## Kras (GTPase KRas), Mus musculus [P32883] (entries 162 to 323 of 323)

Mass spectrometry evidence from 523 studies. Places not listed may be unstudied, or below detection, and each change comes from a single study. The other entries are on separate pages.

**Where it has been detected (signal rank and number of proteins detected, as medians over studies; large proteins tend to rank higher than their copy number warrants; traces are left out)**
  Hoxb8 progenitor cells  rank 2600 of 4800 (1 study)
  lung tumor  rank 2800 of 5500 (1 study)
  CLU177 cells  rank 2400 of 4100 (1 study)
  mIMCD-3 cells  rank 2700 of 5100 (2 studies, 2400 to 3000)
  pancreas  rank 3300 of 7400 (2 studies, 2200 to 4300)
  leukemia stem cells  rank 3000 of 6100 (2 studies, 1100 to 4800)
  prefrontal cortex  rank 2900 of 5600 (4 studies, 2300 to 3500)
  Th17 cells  rank 2700 of 4600 (2 studies, 1500 to 3800)
  T-cell blasts  rank 2500 of 4100 (1 study)
  spleen B cells  rank 3000 of 5900 (2 studies, 1900 to 4100)
  sublingual gland  rank 2500 of 3900 (1 study)
  AML cells  rank 3000 of 5600 (1 study)
  posterior presomitic mesoderm  rank 3400 of 7400 (1 study)
  naive CD8+ T cells  rank 2600 of 4300 (1 study)
  midbrain  rank 2800 of 5100 (1 study)
  neuroblastoma tumor  rank 3600 of 8200 (2 studies, 3300 to 4000)
  morula  rank 2600 of 4300 (2 studies, 2200 to 3100)
  cortico-hippocampal neurons  rank 2500 of 3800 (1 study)
  glomerular endothelial cells  rank 2600 of 4000 (1 study)
  somites  rank 3500 of 7500 (1 study)
  anterior presomitic mesoderm  rank 3500 of 7500 (1 study)
  B cells  rank 3400 of 6800 (2 studies, 1900 to 4900)
  forebrain  rank 3600 of 7600 (1 study)
  astrocytes  rank 3500 of 6800 (2 studies, 2800 to 4200)
  thymus  rank 3700 of 7900 (2 studies, 2700 to 4800)
  cancer-associated fibroblasts  rank 3100 of 5500 (1 study)
  calvarial osteoblasts  rank 3000 of 4800 (1 study)
  gastrocnemius muscle  rank 2900 of 4700 (2 studies, 2700 to 3100)
  splenic red pulp macrophages  rank 3400 of 6400 (1 study)
  neural progenitor cells  rank 2700 of 4000 (2 studies, 710 to 4700)
  RAW264.7 cells  rank 3200 of 5500 (2 studies, 3000 to 3400)
  BV-2 cells  rank 3900 of 8100 (1 study)
  AML12 cells  rank 3300 of 5600 (2 studies, 1900 to 4700)
  kidney medullary cells  rank 2800 of 4200 (1 study)
  nucleus accumbens  rank 3200 of 5400 (1 study)
  NSC-34 cells  rank 3500 of 6300 (1 study)
  blastocyst  rank 2900 of 4400 (3 studies, 2000 to 3900)
  liver sinusoidal endothelial cells  rank 3600 of 6500 (1 study)
  cytotoxic T cells  rank 3600 of 6700 (4 studies, 2700 to 4200)
  N9 microglia  rank 3600 of 6300 (1 study)
  activated CD4+ T cells  rank 3000 of 4400 (1 study)
  fibroblasts  rank 3600 of 6400 (2 studies, 3200 to 4100)
  peritoneal macrophages  rank 3800 of 6800 (1 study)
  pericytes  rank 3300 of 5000 (1 study)
  pelvis  rank 3600 of 6100 (1 study)
  forearm bone  rank 3700 of 6400 (1 study)
  skin fibroblasts  rank 3500 of 5400 (1 study)
  activated B cells  rank 4300 of 7800 (2 studies, 4000 to 4600)
  diaphragm  rank 3800 of 6100 (1 study)
  podocytes  rank 4200 of 7400 (1 study)
  bone marrow inflammatory monocytes  rank 4200 of 6700 (1 study)
  immortalized bone marrow-derived macrophages  rank 3900 of 5700 (2 studies, 3400 to 4400)
  mast cells  rank 4200 of 6600 (1 study)
  LM3 cells  rank 3900 of 5800 (1 study)
  T cells  rank 4500 of 7400 (1 study)
  femur  rank 4200 of 6200 (1 study)
  B16-F10 cells  rank 4600 of 7400 (1 study)
  Th2 cells  rank 4700 of 7200 (2 studies, 4600 to 4700)
  spermatogonia  rank 5100 of 7300 (1 study)
  blood progenitor cells  rank 5500 of 8300 (1 study)
  embryo head  rank 5200 of 7400 (1 study)

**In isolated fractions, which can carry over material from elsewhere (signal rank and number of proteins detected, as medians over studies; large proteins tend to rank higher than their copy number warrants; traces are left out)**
  brain and spinal cord, myelin  rank 190 of 4400 (1 study)
  brain microvessels, microvascular fragments  rank 400 of 9100 (1 study)
  cerebral cortex, synaptosomes  rank 370 of 8100 (1 study)
  bone marrow-derived macrophages, phagosomes  rank 200 of 2100 (1 study)
  cytotoxic T cells, extracellular vesicles  rank 230 of 1500 (1 study)
  C2C12 cells, nucleus  rank 470 of 5800 (1 study)
  hippocampus, synaptosomes  rank 360 of 3100 (3 studies, 360 to 420)
  T-cell blasts, T-cell immunological synaptosomes  rank 410 of 3300 (1 study)
  inferior colliculus, synaptosome-enriched P2 fraction  rank 490 of 4700 (1 study)
  GT1-7 cells, light organelle pellet  rank 430 of 3500 (1 study)
  striatum, synaptosomes  rank 660 of 7800 (1 study)
  E0771 LM2 cells, plasma membrane  rank 440 of 3300 (1 study)
  RAW264.7 cells, phagosomes  rank 410 of 2800 (1 study)
  brain, myelin  rank 330 of 1600 (1 study)
  cultured cancer cell lines, extracellular vesicles  rank 320 of 1400 (1 study)
  lung, extracellular vesicles  rank 450 of 2600 (1 study)
  brain, synaptosomes  rank 390 of 1800 (1 study)
  lung, nuclear extract  rank 830 of 7400 (1 study)
  cerebral cortex, cytosol  rank 890 of 8200 (1 study)
  hippocampus, cytosol  rank 930 of 7800 (1 study)
  T-cell blasts, exosomes  rank 600 of 3100 (1 study)
  hippocampus, P2 membrane fraction  rank 590 of 2900 (1 study)
  blood plasma, extracellular vesicles  rank 440 of 1500 (1 study)
  retina, membranes  rank 730 of 4200 (1 study)
  brain endothelial cells, extracellular vesicles  rank 820 of 4900 (1 study)
  tail tendon, soluble fraction  rank 620 of 2600 (1 study)
  bone marrow, membranes  rank 1100 of 8500 (1 study)
  pluripotent stem cells, chromatin  rank 950 of 5600 (1 study)
  bone marrow-derived dendritic cells, phagosomes  rank 630 of 2300 (1 study)
  cortical neuron neurites, neurites  rank 890 of 4500 (1 study)
  C2C12 cells, cytoplasm  rank 1200 of 6900 (1 study)
  cerebellum, synaptic membranes  rank 770 of 3000 (1 study)
  spinal cord, insoluble fraction  rank 900 of 3800 (1 study)
  dermal microvascular endothelial cells, extracellular vesicles  rank 860 of 3300 (1 study)
  MH-S cells, extracellular vesicles  rank 1000 of 4300 (1 study)
  GT1-7 cells, mitochondria  rank 930 of 3400 (1 study)
  cortical neuron soma, soma  rank 1400 of 5800 (1 study)
  kidney, nuclear extract  rank 1800 of 7200 (1 study)
  cerebral cortex, synaptoneurosomes  rank 2100 of 8600 (1 study)

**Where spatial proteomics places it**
  plasma membrane  liver, E14TG2a cells

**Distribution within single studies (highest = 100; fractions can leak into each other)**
  brain 100, kidney 53, liver 17
  cultured microglia 100, BV-2 cells 22, microglia 17
  brain 100, kidney 51, liver 28
  brain 100, lung 73, large intestine 43, stomach 33, down to skeletal muscle 14
  sciatic nerve 100, dorsal spinal cord 66, dorsal root ganglion 35
  fractions of neural stem cells: nucleus 100, whole 88, cytosol 50
  fractions of 4T1 cells: small extracellular vesicles 100, large extracellular vesicles 53, blebbisomes 30, 2800 g pellet 29, down to motile vesicles 22

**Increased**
  rapamycin vs no rapamycin, both with anti-IgM + anti-CD40 + IL-4 [primary B cells from mouse lymph nodes, activated in culture]: 1.6-fold (n=3)
  C. rodentium-attached vs non-attached cells, CRM12 infection at 6 dpi [EpCAM+ colonic epithelial cells sorted from distal colon of C57BL/6 mice]: 1.3-fold (n=3)
  2i + LIF medium vs serum + LIF medium [46C mouse embryonic stem cells]: 1.5-fold (n=2)
  day 4 neutrophils vs day 0 progenitors, control cells [neutrophils differentiated from mouse Hoxb8 cells for 4 days vs mouse Hoxb8 cell-derived progenitors, before differentiation]: 2-fold (n=3)
  Kras G12D induction (doxycycline 24 h) vs uninduced [organic phase (non-RNA-bound) protein fraction (OOPS) of mouse iKras pancreatic ductal adenocarcinoma cells]: 2.1-fold (n=8)
  transfected Kdo2-lipid A (1 ng/mL, 24 h) vs untreated [immortalized bone-marrow-derived macrophages from mice]: 1.9-fold (n=3)
  IgE and IL-33 vs untreated [cultured primary mouse mast cells]: 1.8-fold (n=4)
  IL-4 and IL-33 vs untreated [cultured primary mouse mast cells]: 1.7-fold (n=4)
  IgE, IL-4 and IL-33 vs untreated [cultured primary mouse mast cells]: 1.6-fold (n=4)
  4F mini-oocytes (day 21) vs in vivo fully grown oocytes [oocyte-like cells (mini-oocytes) induced in culture from mouse embryonic stem cells vs fully grown oocytes collected from ovaries of mice]: 3.6-fold (n=3)
  8F mini-oocytes (day 21) vs in vivo fully grown oocytes [oocyte-like cells (mini-oocytes) induced in culture from mouse embryonic stem cells vs fully grown oocytes collected from ovaries of mice]: 2.1-fold (n=3)
  24 h activation with anti-CD3/CD28 vs resting, young mice [naive CD4+ T cells purified from spleens of mice]: 1.6-fold (n=3)
  E17 vs E15.5 [polysome fraction from neocortex of CD-1 mice]: 2.5-fold (n=3)
  ERK inhibitor (24 h) vs DMSO [primary myoblasts isolated from mouse gastrocnemius muscle and expanded in culture]: 2.6-fold (n=3)
  zygotene vs leptotene spermatocytes [sorted male germ cells from mouse testis]: 7.3-fold (n=3)
  fluvastatin pre-treatment vs none, both LPS + IL-4 in normal medium [splenic B cells from adult C57BL/6J mice]: 2.1-fold (n=4)
  fluvastatin pre-treatment vs none, both LPS + IL-4 in cholesterol-free medium [splenic B cells from adult C57BL/6J mice]: 2-fold (n=4)

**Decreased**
  trametinib plus nintedanib (3 days) vs untreated [secreted proteins in concentrated culture supernatant of mouse 9091 pancreatic cancer cells]: 2-fold (n=3)
  trametinib plus nintedanib (7 days) vs untreated [secreted proteins in concentrated culture supernatant of mouse 9091 pancreatic cancer cells]: 1.6-fold (n=3)
  L-carnitine vs none, both under mTOR inhibitor for 2 days [single pre-implantation mouse embryos]: 1.8-fold (n=5)
  LPS (48 h) vs untreated, wild type [bone marrow-derived macrophages from mice]: 6.2-fold (n=3)
  leukemia with homozygous mutant IL7R vs control pro/pre-B cells [sorted CD45-intermediate B220-intermediate IgM-negative pro- and pre-B cell precursors from bone marrow of mice]: 1.7-fold (n=3)
  CD3/CD28 activation for 48 h vs non-stimulated, empty vector [primary CD4+ T cells from mice transduced with an empty vector]: 2.2-fold (n=4)
  DSS colitis day 10 vs healthy [decellularized extracellular matrix of colon from mice]: 2.2-fold (n=5)
  wild-type C. rodentium-attached cells (6 dpi) vs uninfected [EpCAM+ colonic epithelial cells sorted from distal colon of C57BL/6 mice]: 1.5-fold (n=3)
  CRM12 C. rodentium-attached cells (6 dpi) vs uninfected [EpCAM+ colonic epithelial cells sorted from distal colon of C57BL/6 mice]: 1.4-fold (n=3)
  serum/LIF steady state vs 2iL ground state [mouse E14Tg2a embryonic stem cells]: 5.7-fold (n=3)
  epiblast-like stem cells (72 h) vs 2iL ground state [mouse E14Tg2a embryonic stem cells]: 2.4-fold (n=3)
  2iL to serum/LIF for 1 day vs 2iL [mouse E14Tg2a embryonic stem cells]: 2.3-fold (n=3)
  2iL to serum/LIF for 3 days vs 2iL [mouse E14Tg2a embryonic stem cells]: 3.8-fold (n=3); this study has 3 more such comparisons
  epiblast-like cells (48 h differentiation) vs naive embryonic stem cells, both wild type [epiblast-like cells differentiated for 48 h from mouse J1 embryonic stem cells vs naive mouse J1 embryonic stem cells cultured in 2i/LIF]: 1.8-fold (n=3)
  wild-type Citrobacter rodentium infection vs uninfected [intestinal epithelial cells isolated from the colon of mice]: 1.4-fold (n=2)
  hepatocyte Tsc1 knockout with RagA GTP vs wild type [livers of adult female mice after 24 h fasting]: 1.3-fold (n=4)
  bleomycin (21 days) vs PBS, in wild type [lung of adult C57BL/6J mice]: 1.4-fold (n=3)
  APP NL-G-F knock-in vs wild type, 12 months old [CD11b-positive microglia isolated from cerebrum of mice]: 2.4-fold (n=3)
  early diplotene vs late pachytene spermatocytes [sorted male germ cells from mouse testis]: 1.7-fold (n=3)

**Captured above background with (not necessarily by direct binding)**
  anti-RBM5 mouse antibody pull-down vs no-antibody control, R6/2 model [brain tissue of wild-type and R6/2 Huntington's disease model mice, co-immunoprecipitation]: quantified only in HD RBM5 mouse Ab (n=4)

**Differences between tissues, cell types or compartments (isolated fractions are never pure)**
  MoVes vs small EVs [extracellular vesicles from mouse 4T1 breast cancer cells]: 4-fold lower (n=3)
  MoVes vs large EVs [extracellular vesicles from mouse 4T1 breast cancer cells]: 2.8-fold lower (n=3)
  dorsal spinal cord vs dorsal root ganglia [Mus musculus]: 1.7-fold higher (n=6)
  kidney vs brain [Mus musculus]: 1.9-fold lower (n=2)
  kidney vs brain [Mus musculus]: 2-fold lower (n=2)
  kidney vs liver, ZT4 [Mus musculus nuclear extract]: 1.8-fold higher (n=3)
  kidney vs liver, ZT7 [Mus musculus nuclear extract]: 1.8-fold higher (n=3)
  liver vs brain [Mus musculus]: 5.8-fold lower (n=2)
  liver vs brain [Mus musculus]: 3.6-fold lower (n=2)
  lung vs liver [Mus musculus membranes]: 4.6-fold higher (n=3)
  lung vs liver, ZT7 [Mus musculus nuclear extract]: 7.4-fold higher (n=3)
  lung vs liver, ZT10 [Mus musculus nuclear extract]: 4-fold higher (n=3)
  nucleus vs cytosol [mouse neural stem cells]: 2-fold higher (n=4)
  TIS vs parental cell lysate [Mus musculus T-cell blasts]: 44-fold higher (n=3)
  exosomes vs parental cell lysate [Mus musculus T-cell blasts]: 33-fold higher (n=3)
  TIS vs parental cell lysate [Mus musculus T-cell blasts]: 42-fold higher (n=3)
  exosomes vs parental cell lysate [Mus musculus T-cell blasts]: 7.2-fold higher (n=3)